# LOC100305517, Glutaredoxin domain-containing protein in Glycine max

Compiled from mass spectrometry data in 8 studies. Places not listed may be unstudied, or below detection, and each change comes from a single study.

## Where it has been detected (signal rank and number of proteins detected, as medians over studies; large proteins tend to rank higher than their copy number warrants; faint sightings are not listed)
tofu [#170 of 1300 (1 study)]
alternative protein food [#330 of 4300 (1 study)]
radicle [#320 of 3100 (1 study)]
seed [#460 of 3500 (1 study)]
tempeh (microbial community with Glycine max) [#330 of 1100 (1 study)]
miso (microbial community with Glycine max) [#380 of 1200 (1 study)]
root [#840 of 5500 (1 study)]
leaf [#890 of 1900 (3 studies, 260 to 1100)]

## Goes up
flooding (2 days) vs non-flooded, in mutant line, in roots including hypocotyl of 4-day-old soybean seedlings, flooding-tolerant mutant line: 1.6× (n=3)